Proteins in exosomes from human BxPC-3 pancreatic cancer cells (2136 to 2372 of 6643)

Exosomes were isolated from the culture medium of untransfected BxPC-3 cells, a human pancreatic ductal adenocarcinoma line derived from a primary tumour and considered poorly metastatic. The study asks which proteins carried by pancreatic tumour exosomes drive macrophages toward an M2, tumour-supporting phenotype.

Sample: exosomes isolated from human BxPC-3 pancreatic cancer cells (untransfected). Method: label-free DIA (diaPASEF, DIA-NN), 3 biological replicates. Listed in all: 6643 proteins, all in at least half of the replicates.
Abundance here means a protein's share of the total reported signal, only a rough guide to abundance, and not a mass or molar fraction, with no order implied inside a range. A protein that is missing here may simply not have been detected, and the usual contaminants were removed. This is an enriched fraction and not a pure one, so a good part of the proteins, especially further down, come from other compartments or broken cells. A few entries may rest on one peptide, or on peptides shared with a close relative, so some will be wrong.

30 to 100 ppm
AAMP (Angio-associated migratory cell protein) [Q13685]; ACAA2 (3-ketoacyl-CoA thiolase, mitochondrial) [P42765]; ACADVL (Very long-chain specific acyl-CoA dehydrogenase, mitochondrial) [P49748]; ADGRL3 (Adhesion G protein-coupled receptor L3) [Q9HAR2]; ADRM1 (Proteasomal ubiquitin receptor ADRM1) [Q16186]; AKR1C8 (Aldo-keto reductase family 1 member C8) [Q5T2L2]; ALDH18A1 (Delta-1-pyrroline-5-carboxylate synthase) [P54886]; ALDH1A2 (Retinal dehydrogenase 2) [O94788]; ALDH3B1 (Aldehyde dehydrogenase family 3 member B1) [P43353]; ALDH8A1 (2-aminomuconic semialdehyde dehydrogenase) [Q9H2A2]; AMDHD2 (N-acetylglucosamine-6-phosphate deacetylase) [Q9Y303]; ANKRD44 (Serine/threonine-protein phosphatase 6 regulatory ankyrin repeat subunit B) [Q8N8A2]; AP3S1 (AP-3 complex subunit sigma-1) [Q92572]; APEH (Acylamino-acid-releasing enzyme) [P13798]; API5 (Apoptosis inhibitor 5) [Q9BZZ5]; APOD (Apolipoprotein D) [P05090]; ARL8A (ADP-ribosylation factor-like protein 8A) [Q96BM9]; ARMT1 (Damage-control phosphatase ARMT1) [Q9H993]; ATP13A1 (Endoplasmic reticulum transmembrane helix translocase) [Q9HD20].
ATRX (Transcriptional regulator ATRX) [P46100]; BGN (Biglycan) [P21810]; BPNT1 (3'(2'),5'-bisphosphate nucleotidase 1) [O95861]; BZW2 (eIF5-mimic protein 1) [Q9Y6E2]; C1QC (Complement C1q subcomponent subunit C) [P02747]; CADM1 (Cell adhesion molecule 1) [Q9BY67]; CBFB (Core-binding factor subunit beta) [Q13951]; CCZ1B (Vacuolar fusion protein CCZ1 homolog B) [P86790]; CD180 (CD180 antigen) [Q99467]; CD99L2 (CD99 antigen-like protein 2) [Q8TCZ2]; CDK6 (Cyclin-dependent kinase 6) [Q00534]; CEP63 (Centrosomal protein of 63 kDa) [Q96MT8]; CHCHD2 (Coiled-coil-helix-coiled-coil-helix domain-containing protein 2) [Q9Y6H1]; CHCHD3 (MICOS complex subunit MIC19) [Q9NX63]; CKAP5 (Cytoskeleton-associated protein 5) [Q14008]; CLCN7 (H(+)/Cl(-) exchange transporter 7) [P51798]; COL10A1 (Collagen alpha-1(X) chain) [Q03692]; COL6A3 (Collagen alpha-3(VI) chain) [P12111]; COMMD5 (COMM domain-containing protein 5) [Q9GZQ3].
COPS5 (COP9 signalosome complex subunit 5) [Q92905]; COPS8 (COP9 signalosome complex subunit 8) [Q99627]; COPZ1 (Coatomer subunit zeta-1) [P61923]; CPPED1 (Serine/threonine-protein phosphatase CPPED1) [Q9BRF8]; CPSF1 (Cleavage and polyadenylation specificity factor subunit 1) [Q10570]; CPT1A (Carnitine O-palmitoyltransferase 1, liver isoform) [P50416]; CREB1 (Cyclic AMP-responsive element-binding protein 1) [P16220]; CRTAP (Cartilage-associated protein) [O75718]; CSNK1G3 (Casein kinase I isoform gamma-3) [Q9Y6M4]; CSTF2T (Cleavage stimulation factor subunit 2 tau variant) [Q9H0L4]; CTBP2 (C-terminal-binding protein 2) [P56545]; CTCF (Transcriptional repressor CTCF) [P49711]; CYCS (Cytochrome c) [P99999]; DAGLB (Diacylglycerol lipase-beta) [Q8NCG7]; DDT (D-dopachrome decarboxylase) [P30046]; DDX20 (Probable ATP-dependent RNA helicase DDX20) [Q9UHI6]; DDX52 (Probable ATP-dependent RNA helicase DDX52) [Q9Y2R4]; DIP2A (Disco-interacting protein 2 homolog A) [Q14689]; DPY30 (Protein dpy-30 homolog) [Q9C005].
DUSP3 (Dual specificity protein phosphatase 3) [P51452]; DYNC1LI2 (Cytoplasmic dynein 1 light intermediate chain 2) [O43237]; ECI1 (Enoyl-CoA delta isomerase 1, mitochondrial) [P42126]; EDF1 (Endothelial differentiation-related factor 1) [O60869]; EML4 (Echinoderm microtubule-associated protein-like 4) [Q9HC35]; ERAP1 (Endoplasmic reticulum aminopeptidase 1) [Q9NZ08]; ETHE1 (Persulfide dioxygenase ETHE1, mitochondrial) [O95571]; EXOC1 (Exocyst complex component 1) [Q9NV70]; EXOC6 (Exocyst complex component 6) [Q8TAG9]; EXOC7 (Exocyst complex component 7) [Q9UPT5]; EXOSC5 (Exosome complex component RRP46) [Q9NQT4]; FAF1 (FAS-associated factor 1) [Q9UNN5]; FAHD2A (Oxaloacetate tautomerase FAHD2A, mitochondrial) [Q96GK7]; FAM168A (Protein FAM168A) [Q92567]; FGR (Tyrosine-protein kinase Fgr) [P09769]; GABARAPL2 (Gamma-aminobutyric acid receptor-associated protein-like 2) [P60520]; GAMT (Guanidinoacetate N-methyltransferase) [Q14353]; GCLC (Glutamate--cysteine ligase catalytic subunit) [P48506]; GDI1 (Rab GDP dissociation inhibitor alpha) [P31150].
GID8 (Glucose-induced degradation protein 8 homolog) [Q9NWU2]; GMPR (GMP reductase 1) [P36959]; GNE (Bifunctional UDP-N-acetylglucosamine 2-epimerase/N-acetylmannosamine kinase) [Q9Y223]; GNS (N-acetylglucosamine-6-sulfatase) [P15586]; GOLM2 (Protein GOLM2) [Q6P4E1]; GOT1 (Aspartate aminotransferase, cytoplasmic) [P17174]; GPA33 (Cell surface A33 antigen) [Q99795]; GPD1L (Glycerol-3-phosphate dehydrogenase 1-like protein) [Q8N335]; GSK3A (Glycogen synthase kinase-3 alpha) [P49840]; GSR (Glutathione reductase, mitochondrial) [P00390]; HBS1L (HBS1-like protein) [Q9Y450]; HERC4 (Probable E3 ubiquitin-protein ligase HERC4) [Q5GLZ8]; HMGA2 (High mobility group protein HMGI-C) [P52926]; HMGB3 (High mobility group protein B3) [O15347]; HSPA13 (Heat shock 70 kDa protein 13) [P48723]; HSPG2 (Basement membrane-specific heparan sulfate proteoglycan core protein) [P98160]; HTATIP2 (Protein HTATIP2) [Q9BUP3]; HYAL3 (Hyaluronidase-3) [O43820]; IK (Protein Red) [Q13123].
IL17RA (Interleukin-17 receptor A) [Q96F46]; IMPA1 (Inositol monophosphatase 1) [P29218]; INTS3 (Integrator complex subunit 3) [Q68E01]; IPO11 (Importin-11) [Q9UI26]; IPO9 (Importin-9) [Q96P70]; ITGA3 (Integrin alpha-3) [P26006]; ITPA (Inosine triphosphate pyrophosphatase) [Q9BY32]; JTB (Protein JTB) [O76095]; KCTD12 (BTB/POZ domain-containing protein KCTD12) [Q96CX2]; KDM3B (Lysine-specific demethylase 3B) [Q7LBC6]; KEAP1 (Kelch-like ECH-associated protein 1) [Q14145]; KIF13B (Kinesin-like protein KIF13B) [Q9NQT8]; LRCH1 (Leucine-rich repeat and calponin homology domain-containing protein 1) [Q9Y2L9]; LRG1 (Leucine-rich alpha-2-glycoprotein) [P02750]; LRPAP1 (Alpha-2-macroglobulin receptor-associated protein) [P30533]; LRRC47 (Leucine-rich repeat-containing protein 47) [Q8N1G4]; LRRC8C (Volume-regulated anion channel subunit LRRC8C) [Q8TDW0]; LSM5 (U6 snRNA-associated Sm-like protein LSm5) [Q9Y4Y9]; LSS (Lanosterol synthase) [P48449].
LY75 (Lymphocyte antigen 75) [O60449]; MACF1 (Microtubule-actin cross-linking factor 1, isoforms 1/2/3/4/5) [Q9UPN3]; MAP1S (Microtubule-associated protein 1S) [Q66K74]; MAP7 (Ensconsin) [Q14244]; MFAP4 (Microfibril-associated glycoprotein 4) [P55083]; MRE11 (Double-strand break repair protein MRE11) [P49959]; MSH6 (DNA mismatch repair protein Msh6) [P52701]; MTOR (Serine/threonine-protein kinase mTOR) [P42345]; MUC16 (Mucin-16) [Q8WXI7]; MYBBP1A (Myb-binding protein 1A) [Q9BQG0]; MYCBP (c-Myc-binding protein) [Q99417]; MYO1B (Unconventional myosin-Ib) [O43795]; MYO6 (Unconventional myosin-VI) [Q9UM54]; NDUFS3 (NADH dehydrogenase [ubiquinone] iron-sulfur protein 3, mitochondrial) [O75489]; NDUFV2 (NADH dehydrogenase [ubiquinone] flavoprotein 2, mitochondrial) [P19404]; NECTIN2 (Nectin-2) [Q92692]; NEDD4 (E3 ubiquitin-protein ligase NEDD4) [P46934]; NEK7 (Serine/threonine-protein kinase Nek7) [Q8TDX7]; NEMF (Ribosome quality control complex subunit NEMF) [O60524].
NMD3 (60S ribosomal export protein NMD3) [Q96D46]; NOSTRIN (Nostrin) [Q8IVI9]; NSA2 (Ribosome biogenesis protein NSA2 homolog) [O95478]; NUP85 (Nuclear pore complex protein Nup85) [Q9BW27]; NXF1 (Nuclear RNA export factor 1) [Q9UBU9]; OLFM4 (Olfactomedin-4) [Q6UX06]; OSBPL8 (Oxysterol-binding protein-related protein 8) [Q9BZF1]; OSTM1 (Osteopetrosis-associated transmembrane protein 1) [Q86WC4]; P2RX4 (P2X purinoceptor 4) [Q99571]; PAF1 (RNA polymerase II-associated factor 1 homolog) [Q8N7H5]; PCK2 (Phosphoenolpyruvate carboxykinase [GTP], mitochondrial) [Q16822]; PDE12 (2',5'-phosphodiesterase 12) [Q6L8Q7]; PDS5A (Sister chromatid cohesion protein PDS5 homolog A) [Q29RF7]; PDS5B (Sister chromatid cohesion protein PDS5 homolog B) [Q9NTI5]; PEG10 (Retrotransposon-derived protein PEG10) [Q86TG7]; PGA4 (Pepsin A-4) [P0DJD7]; PGAM5 (Serine/threonine-protein phosphatase PGAM5, mitochondrial) [Q96HS1]; PGGT1B (Geranylgeranyl transferase type-1 subunit beta) [P53609]; PGM2 (Phosphopentomutase) [Q96G03].
PIK3C2A (Phosphatidylinositol 4-phosphate 3-kinase C2 domain-containing subunit alpha) [O00443]; PLIN3 (Perilipin-3) [O60664]; PLXNA1 (Plexin-A1) [Q9UIW2]; PNPT1 (Polyribonucleotide nucleotidyltransferase 1, mitochondrial) [Q8TCS8]; PPIL4 (Peptidyl-prolyl cis-trans isomerase-like 4) [Q8WUA2]; PPP5C (Serine/threonine-protein phosphatase 5) [P53041]; PRC1 (Protein regulator of cytokinesis 1) [O43663]; PRKAG1 (5'-AMP-activated protein kinase subunit gamma-1) [P54619]; PRPSAP1 (Phosphoribosyl pyrophosphate synthase-associated protein 1) [Q14558]; PSIP1 (PC4 and SFRS1-interacting protein) [O75475]; PSMD5 (26S proteasome non-ATPase regulatory subunit 5) [Q16401]; PTGER4 (Prostaglandin E2 receptor EP4 subtype) [P35408]; PTP4A1 (Protein tyrosine phosphatase type IVA 1) [Q93096]; PUM1 (Pumilio homolog 1) [Q14671]; PWP2 (Periodic tryptophan protein 2 homolog) [Q15269]; PYCR2 (Pyrroline-5-carboxylate reductase 2) [Q96C36]; QSOX1 (Sulfhydryl oxidase 1) [O00391]; RAB3GAP2 (Rab3 GTPase-activating protein non-catalytic subunit) [Q9H2M9]; RAB4B (Ras-related protein Rab-4B) [P61018].
RANBP2 (E3 SUMO-protein ligase RanBP2) [P49792]; RBM4 (RNA-binding protein 4) [Q9BWF3]; RFC3 (Replication factor C subunit 3) [P40938]; RHOF (Rho-related GTP-binding protein RhoF) [Q9HBH0]; RNF126 (E3 ubiquitin-protein ligase RNF126) [Q9BV68]; RRBP1 (Ribosome-binding protein 1) [Q9P2E9]; RTRAF (RNA transcription, translation and transport factor protein) [Q9Y224]; SAE1 (SUMO-activating enzyme subunit 1) [Q9UBE0]; SATB1 (DNA-binding protein SATB1) [Q01826]; SCN3A (Sodium channel protein type 3 subunit alpha) [Q9NY46]; SCYL1 (N-terminal kinase-like protein) [Q96KG9]; SEC23IP (SEC23-interacting protein) [Q9Y6Y8]; SEC61A1 (Protein transport protein Sec61 subunit alpha isoform 1) [P61619]; SERPINB8 (Serpin B8) [P50452]; SETD3 (Actin-histidine N-methyltransferase) [Q86TU7]; SKIC2 (Superkiller complex protein 2) [Q15477]; SLC16A1 (Monocarboxylate transporter 1) [P53985]; SLC1A3 (Excitatory amino acid transporter 1) [P43003]; SLC25A22 (Mitochondrial glutamate carrier 1) [Q9H936].
SLC31A1 (High affinity copper uptake protein 1) [O15431]; SLC4A2 (Anion exchange protein 2) [P04920]; SMAD2 (Mothers against decapentaplegic homolog 2) [Q15796]; SMU1 (WD40 repeat-containing protein SMU1) [Q2TAY7]; SNF8 (Vacuolar-sorting protein SNF8) [Q96H20]; SNRPA (U1 small nuclear ribonucleoprotein A) [P09012]; SNX1 (Sorting nexin-1) [Q13596]; SNX33 (Sorting nexin-33) [Q8WV41]; SORBS2 (Sorbin and SH3 domain-containing protein 2) [O94875]; SORL1 (Sortilin-related receptor) [Q92673]; SPART (Spartin) [Q8N0X7]; SPI1 (Transcription factor PU.1) [P17947]; ST8SIA4 (CMP-N-acetylneuraminate-poly-alpha-2,8-sialyltransferase) [Q92187]; STAT3 (Signal transducer and activator of transcription 3) [P40763]; STRN3 (Striatin-3) [Q13033]; SUCLA2 (Succinate--CoA ligase [ADP-forming] subunit beta, mitochondrial) [Q9P2R7]; SUCLG1 (Succinate--CoA ligase [ADP/GDP-forming] subunit alpha, mitochondrial) [P53597]; SYMPK (Symplekin) [Q92797]; TAF15 (TATA-binding protein-associated factor 2N) [Q92804].
TAP2 (ABC-type antigen peptide transporter) [X5CMH5]; TAX1BP1 (Tax1-binding protein 1) [Q86VP1]; TGFBR1 (TGF-beta receptor type-1) [P36897]; THOC3 (THO complex subunit 3) [Q96J01]; TIMM13 (Mitochondrial import inner membrane translocase subunit Tim13) [Q9Y5L4]; TM9SF4 (Transmembrane 9 superfamily member 4) [Q92544]; TMPO (Lamina-associated polypeptide 2, isoform alpha) [P42166]; TRAF2 (TNF receptor-associated factor 2) [Q12933]; TRAPPC2L (Trafficking protein particle complex subunit 2-like protein) [Q9UL33]; TRIM21 (E3 ubiquitin-protein ligase TRIM21) [P19474]; TRIP12 (E3 ubiquitin-protein ligase TRIP12) [Q14669]; TRMT5 (tRNA (guanine(37)-N(1))-methyltransferase) [Q32P41]; TSN (Translin) [Q15631]; TTN (Titin) [Q8WZ42]; TXNIP (Thioredoxin-interacting protein) [Q9H3M7]; TYMP (Thymidine phosphorylase) [P19971]; UBE2E1 (Ubiquitin-conjugating enzyme E2 E1) [P51965]; UCHL3 (Ubiquitin carboxyl-terminal hydrolase isozyme L3) [P15374]; UROD (Uroporphyrinogen decarboxylase) [P06132].
USP8 (Ubiquitin carboxyl-terminal hydrolase 8) [P40818]; VAMP7 (Vesicle-associated membrane protein 7) [P51809]; VPS16 (Vacuolar protein sorting-associated protein 16 homolog) [Q9H269]; VPS33A (Vacuolar protein sorting-associated protein 33A) [Q96AX1]; WDFY4 (WD repeat- and FYVE domain-containing protein 4) [Q6ZS81]; WDR12 (Ribosome biogenesis protein WDR12) [Q9GZL7]; YIPF4 (Protein YIPF4) [Q9BSR8]; YTHDC2 (3'-5' RNA helicase YTHDC2) [Q9H6S0]; ZNF330 (Zinc finger protein 330) [Q9Y3S2].